THP2 (THO complex subunit THP2) in Saccharomyces cerevisiae

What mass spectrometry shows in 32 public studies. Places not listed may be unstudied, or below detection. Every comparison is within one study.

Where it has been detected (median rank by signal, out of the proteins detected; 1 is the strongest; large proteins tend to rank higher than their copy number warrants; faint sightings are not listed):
• cultured cells; #2200 of 3800 (31 studies, middle half 1700 to 2600)

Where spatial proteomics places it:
• nucleus; yeast cells

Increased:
• Saccharomyces cerevisiae P1 strain colonies grown 4 days on GMA medium | psr1 psr2 double deletion vs wild type | 2× (n=3)

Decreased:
• chromatin fraction of alpha-factor G1-arrested Saccharomyces cerevisiae cells | Zeocin vs untreated, in wild-type cells | 1.4× (n=3)